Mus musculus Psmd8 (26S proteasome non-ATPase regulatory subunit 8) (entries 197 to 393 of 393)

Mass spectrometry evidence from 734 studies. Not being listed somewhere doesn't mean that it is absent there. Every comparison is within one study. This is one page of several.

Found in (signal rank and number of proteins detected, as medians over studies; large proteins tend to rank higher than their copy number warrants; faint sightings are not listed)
- primary myoblasts: #1400 of 5000 (2 studies, 1100 to 1700)
- marginal zone B cells: #1400 of 4900 (1 study)
- splenic marginal zone B cells: #1400 of 4900 (1 study)
- astrocytes: #1700 of 6800 (2 studies, 1000 to 2300)
- cornea: #600 of 880 (1 study)
- hippocampal slice culture: #850 of 1800 (1 study)
- peritoneal macrophages: #1700 of 6800 (1 study)
- splenic CD4+ T cells: #840 of 1700 (1 study)
- dentate gyrus granule cell layer: #1200 of 3700 (1 study)
- large intestine: #1800 of 7300 (1 study)
- right atrium: #1500 of 5500 (2 studies)
- left ventricle: #1400 of 4900 (4 studies, 1100 to 2500)
- gonadal adipose tissue: #1600 of 6400 (1 study)
- B cells: #1600 of 6000 (3 studies, 1200 to 2600)
- skeletal muscle: #1200 of 3500 (14 studies, middle half 910 to 1500)
- full-grown oocytes: #970 of 2200 (1 study)
- KP-1 cells: #1300 of 3600 (1 study)
- brain: #1400 of 4700 (38 studies, middle half 1000 to 2000)
- small intestine: #1600 of 6000 (2 studies, 1400 to 1900)
- synovial fluid: #930 of 2000 (1 study)
- brown adipose tissue: #1400 of 4600 (9 studies, middle half 1300 to 1600)
- peritoneal mast cells: #1400 of 4700 (1 study)
- dorsal root ganglion: #1900 of 7900 (3 studies, 1700 to 2000)
- midbrain: #1500 of 5100 (1 study)
- left atrium: #1600 of 5300 (2 studies, 1500 to 1600)
- quadriceps muscle: #1200 of 3100 (3 studies, 900 to 1200)
- Th2 cells: #1800 of 7200 (2 studies, 1600 to 2000)
- cecum: #1400 of 4200 (1 study)
- Paneth cells (Mus musculus with Salmonella enterica): #1500 of 4600 (1 study)
- gonadal white adipocytes: #1900 of 7600 (1 study)
- Pfa1 embryonic fibroblasts: #950 of 1900 (1 study)
- cortex: #1400 of 4200 (3 studies, 910 to 1400)
- ear dermis: #970 of 2000 (1 study)
- Paneth cells: #1500 of 4600 (1 study)
- cerebral cortex: #1500 of 4800 (14 studies, middle half 1300 to 1800)
- colon epithelial cells: #1500 of 4700 (5 studies, 1200 to 2000)
- oocytes: #1300 of 3600 (5 studies, 450 to 2000)
- 1-cell embryo: #990 of 2000 (2 studies, 940 to 1000)
- striatum: #1700 of 5700 (7 studies, 1400 to 2300)
- right ventricle: #1600 of 4900 (3 studies, 1000 to 1600)
- flexor digitorum brevis muscle: #910 of 1700 (1 study)
- cerebellum: #1700 of 5700 (8 studies, middle half 1400 to 2300)
- bone marrow-derived macrophages (Mus musculus with Mycobacterium avium): #1000 of 2100 (1 study)
- muscle-tendon junction: #1300 of 3400 (1 study)
- hypothalamus: #1600 of 5000 (8 studies, middle half 1200 to 2000)
- aorta: #1500 of 4400 (3 studies, 980 to 1600)
- lung neutrophils: #1400 of 4000 (2 studies, 920 to 1900)
- prefrontal cortex: #1700 of 5600 (4 studies, 1000 to 2200)
- cerebral microvessels: #1100 of 2300 (1 study)
- mixed forebrain culture: #1300 of 3300 (1 study)
- ML-1 cells: #1900 of 7000 (1 study)
- bone marrow neutrophils: #1400 of 3700 (4 studies, 540 to 2400)
- jejunum: #1700 of 5400 (3 studies, 1000 to 2200)
- spinal cord stem cell cultures: #1700 of 4900 (1 study)
- tendon: #1400 of 3600 (1 study)
- 2-cell embryo: #1000 of 1800 (2 studies, 980 to 1100)
- RIL-175 cells: #1100 of 1900 (1 study)
- triceps brachii muscle: #1100 of 2000 (1 study)
- intestinal epithelial cells: #2100 of 7300 (1 study)
- kidney: #1700 of 5100 (23 studies, middle half 1200 to 1900)
- corpus callosum: #1800 of 5100 (2 studies, 1700 to 1800)
- brain endothelial cells: #1600 of 4300 (5 studies, 1500 to 2300)
- cancer-associated fibroblasts: #1900 of 5500 (1 study)
- kidney tubules: #1900 of 6100 (2 studies, 1900 to 2000)
- type II pneumocytes: #1000 of 1600 (1 study)
- small intestine epithelium: #1600 of 4200 (2 studies, 1200 to 2100)
- cecal submucosal edema: #1100 of 2100 (1 study)
- MH22a cells: #2000 of 6300 (1 study)
- forebrain: #2200 of 7600 (1 study)
- hippocampus: #1700 of 4300 (40 studies, middle half 1400 to 1900)
- tibialis anterior muscle: #1100 of 2000 (3 studies, 840 to 1400)
- metaphase II oocytes: #1000 of 1600 (1 study)
- bone marrow-derived dendritic cells: #1400 of 2900 (2 studies, 1000 to 1800)
- pancreatic cancer organoids: #1800 of 5100 (1 study)
- hepatocytes: #2100 of 6600 (3 studies, 970 to 2300)
- back skin dermis: #1100 of 1900 (1 study)
- MIN6 cells: #2000 of 5600 (2 studies, 560 to 3400)
- diaphragm: #2100 of 6100 (1 study)
- spinal cord: #1600 of 3400 (4 studies, 1100 to 1900)
- intestinal crypts: #1700 of 3800 (2 studies, 1200 to 2100)
- glomerulus: #1800 of 4100 (4 studies, 1400 to 2800)
- dorsal root ganglion macrophages: #1200 of 1900 (1 study)
- bone marrow inflammatory monocytes: #2200 of 6700 (1 study)
- heart infarct border zone: #1500 of 2900 (1 study)
- oocytes and preimplantation embryos: #1400 of 2600 (1 study)
- cortical GFP-negative cells: #1600 of 3200 (1 study)
- sciatic nerve: #2200 of 6400 (5 studies, 820 to 2500)
- glomeruli: #2800 of 9700 (1 study)
- 3T3-L1 adipocytes: #1500 of 3000 (1 study)
- podocytes: #2100 of 5500 (2 studies, 1800 to 2400)
- lineage-negative bone marrow cells: #1800 of 4000 (1 study)
- thoracic aorta: #2600 of 7900 (1 study)
- liver endothelial cells: #1900 of 4100 (1 study)
- cortical neurons (Mus musculus with West Nile virus): #2100 of 4800 (1 study)
- circle of Willis: #1900 of 4000 (1 study)
- mast cells: #2500 of 6600 (1 study)
- ventral tegmental area: #1700 of 3200 (1 study)
- bone marrow-derived dendritic cells (Mus musculus with Murine coronavirus): #1600 of 2600 (1 study)
- muscle satellite cells: #1600 of 2700 (1 study)
- naive CD4+ T cells: #1900 of 3800 (3 studies, 1200 to 2600)
- naive CD8+ T cells: #2200 of 4700 (2 studies)
- medial prefrontal cortex: #1600 of 2400 (1 study)
- mesangial cells: #1900 of 3500 (1 study)
- fetal liver HSPCs: #2000 of 3800 (1 study)
- Y1 cells: #1900 of 3400 (1 study)
- olfactory bulb: #2000 of 3600 (3 studies, 920 to 2200)
- glomerular endothelial cells: #2100 of 4000 (1 study)
- blood myeloid cells: #2600 of 6000 (1 study)
- frontal cortex: #2500 of 5400 (2 studies, 2400 to 2700)
- natural killer cells: #2500 of 4600 (1 study)
- liver-recruited macrophages: #2700 of 4600 (1 study)
- colon epithelium (Mus musculus with Citrobacter rodentium): #3200 of 6300 (1 study)
- E0771 cells: #3900 of 6000 (1 study)
- mammary xenograft tumor (Homo sapiens with Mus musculus): #5400 of 8100 (1 study)

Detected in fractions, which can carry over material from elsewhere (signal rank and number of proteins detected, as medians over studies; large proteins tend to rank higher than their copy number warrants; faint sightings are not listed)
- cortical neurons, membranes: #130 of 1900 (1 study)
- C2C12 cells, nucleus: #290 of 5800 (1 study)
- small intestinal epithelial cells, cytosol: #310 of 4900 (1 study)
- neocortex, 80S ribosomes: #210 of 2200 (1 study)
- stem cells, chromatin: #400 of 4300 (1 study)
- hepatic stellate cells, cytosol: #360 of 3100 (1 study)
- bone marrow, cytoplasm: #560 of 7300 (1 study)
- mesothelial cells, cytosol: #490 of 4200 (1 study)
- skeletal muscle, soluble fraction: #430 of 3100 (1 study)
- C2C12 cells, cytoplasm: #650 of 6900 (1 study)
- MC3T3-E1 cells, matrix vesicles: #320 of 1600 (1 study)
- hippocampus, cytosol: #690 of 7800 (1 study)
- retina, membranes: #530 of 4200 (1 study)
- cerebral cortex, cytosol: #760 of 8200 (1 study)
- embryonic stem cells, nucleus: #570 of 4200 (1 study)
- macrophages, ribosomes: #380 of 1400 (1 study)
- J774 macrophages, light membranes: #590 of 3100 (1 study)
- embryonic fibroblasts, cytoplasm: #480 of 2000 (1 study)
- cortical neuron soma, soma: #840 of 5800 (1 study)
- embryonic stem cells, cytosol: #640 of 3300 (1 study)
- neocortex, polysomes: #490 of 2000 (1 study)
- gonadal white adipocytes, culture medium: #970 of 6900 (1 study)
- T-cell blasts, exosomes: #740 of 3500 (1 study)
- small intestinal epithelial cells, membranes: #1000 of 6400 (1 study)
- cortical cultures, culture medium: #640 of 2500 (1 study)
- cortical cultures, culture medium (Mus musculus with Human alphaherpesvirus 1): #670 of 2600 (1 study)
- cortical neuron neurites, neurites: #940 of 4500 (1 study)
- brain microvessels, microvascular fragments: #1300 of 9100 (1 study)
- hepatic stellate cells, membranes: #930 of 3900 (1 study)
- iKras PDAC cells, OOPS organic phase: #830 of 2800 (1 study)
- liver, membranes: #950 of 3500 (1 study)
- retina photoreceptor segments, photoreceptor segments: #900 of 3000 (1 study)
- liver, cytoplasm: #1400 of 6600 (1 study)
- mesothelial cells, membranes: #1400 of 6000 (1 study)
- bone marrow neutrophils, neutrophil extracellular traps: #1200 of 4600 (1 study)
- cerebral cortex, synaptosomes: #1400 of 6400 (2 studies, 1400 to 1500)
- embryonic fibroblasts, membranes: #1100 of 3700 (1 study)
- brain endothelial cells, extracellular vesicles: #1300 of 4900 (1 study)
- heart left ventricle, soluble fraction: #1400 of 5500 (1 study)
- pluripotent stem cells, chromatin: #1400 of 5600 (1 study)
- MH-S cells, extracellular vesicles: #1300 of 4300 (1 study)
- striatum, synaptosomes: #1700 of 7800 (1 study)
- hippocampus, synaptosomes: #1600 of 6400 (2 studies, 1400 to 1700)
- bone marrow, membranes: #1900 of 8500 (1 study)
- lung, nuclear extract: #1800 of 7400 (1 study)
- liver, nuclear extract: #1900 of 6500 (1 study)

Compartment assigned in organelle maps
- proteasome: kidney, liver, tibialis anterior muscle, E14TG2a cells

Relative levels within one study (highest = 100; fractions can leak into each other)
- right atrium 100, right ventricle 98, left atrium 97, left ventricle 32
- thymus 100, spleen 90, lung 37, kidney 9
- blastocyst 100, morula 98, 8-cell embryo 72, 4-cell embryo 57, down to late 1-cell embryo 43
- fractions of neural stem cells: cytosol 100, whole 58, nucleus 17
- fractions of 4T1 cells: 2800 g pellet 100, large extracellular vesicles 47, blebbisomes 32, small extracellular vesicles 18, down to motile vesicles 6

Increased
- conditioned medium of lethally irradiated mouse 3T3-J2 fibroblast feeder cells; low-quality vs standard-quality feeder layer, medium at 16 h: 2x (n=3)
- primary B cells from mouse lymph nodes; activated vs naive: 1.9x (n=3)
- splenic CD23+ B cells from mice, purified and stimulated in vitro; TLR9 ligand added vs none, in wild-type B cells stimulated with anti-IgM and anti-CD40: 1.4x (n=4)
- splenic CD23+ B cells from mice, purified and stimulated in vitro; TLR9 ligand added vs none, in Rock1 knockout B cells stimulated with anti-IgM and anti-CD40: 1.4x (n=4)
- B cells purified from lymph nodes of adult C57BL/6 mice; anti-IgM (40 h) vs naive: 1.5x (n=3)
- B cells purified from lymph nodes of adult C57BL/6 mice; anti-IgM + anti-CD40 (40 h) vs naive: 1.6x (n=3)
- B cells purified from lymph nodes of adult C57BL/6 mice; anti-IgM + anti-CD40 + IL-4 (40 h) vs naive: 1.6x (n=3)
- heart of young mice; cardiac-specific Cox10 knockout vs wild type: 1.3x (n=5)
- immortalized bone-marrow-derived macrophages from mice; Pam3CSK4 priming then transfected Kdo2-lipid A vs untreated: 1.5x (n=3)
- cultured primary mouse mast cells; IL-4 and IL-33 vs untreated: 1.6x (n=4)
- cultured primary mouse mast cells; IgE, IL-4 and IL-33 vs untreated: 2.1x (n=4)
- mouse NIH-3T3 fibroblasts; valinomycin with oleic acid vs valinomycin alone: quantified only in Valinomycin + oleic acid (n=3)
- superior mesenteric artery of 14-week-old mice; smooth muscle-specific LRP1 knockout vs wild type: 1.7x (n=4)

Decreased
- liver of C57BL/6N-background mice; Apc/Smad4 intestinal cancer cachexia vs wild-type littermates, females: 1.5x (n=2)
- liver of C57BL/6N-background mice; Apc/Smad4 intestinal cancer cachexia vs wild-type littermates, males: 1.4x (n=2)
- matrix vesicles isolated from extracellular matrix of MC3T3-E1 mouse osteoblast cultures; day 21 vs day 7 of osteogenic differentiation: 1.9x (n=3)

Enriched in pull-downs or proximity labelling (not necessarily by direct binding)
- immunoprecipitates from the cytoplasmic fraction of mouse B16 melanoma cells; anti-EZH2 pull-down vs IgG control: quantified only in EZH2 IP (n=3)
- Strep-Tactin pull-downs from short-term expanded primary CD4+ T cells of mice; CD5-OST pull-down vs wild-type control pull-down, anti-CD3 and anti-CD4 stimulation for 30 s: 2.6x (n=3)
- Strep-Tactin pull-downs from short-term expanded primary CD4+ T cells of mice; CD5-OST pull-down vs wild-type control pull-down, anti-CD3 and anti-CD4 stimulation for 300 s: 3.8x (n=3)
- immunoprecipitates from lysed sciatic dorsal root ganglia of adult mice; AMPK-alpha pull-down vs normal IgG pull-down, after sciatic nerve axotomy: 29x (n=2)
- pull-downs with avidin beads from mouse liver lysate; RACK2 pull-down vs beads without RACK2: 3.6x (n=2)

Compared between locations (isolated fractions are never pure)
- extracellular vesicles from mouse 4T1 breast cancer cells; MoVes vs small EVs: 2.4x lower (n=3)
- extracellular vesicles from mouse 4T1 breast cancer cells; MoVes vs large EVs: 8.1x lower (n=3)
- Mus musculus; brain capillary fraction vs whole brain lysate: 2.7x lower (n=4)
- fractions of E14 mouse embryonic stem cells; nuclear extract vs cytosolic fraction: 12x lower (n=2)
- heart tissue of mice; left atrium vs left ventricle: 3x higher (n=3)
- Mus musculus; liver vs brain: 1.5x higher (n=2)
- Mus musculus; lung vs kidney: 3.7x higher (n=3)
- Mus musculus membranes; lung vs liver: 4.1x higher (n=3)
- mouse neural stem cells; nucleus vs whole cell input: 3.5x lower (n=4)
- mouse neural stem cells; nucleus vs cytosol: 5.9x lower (n=4)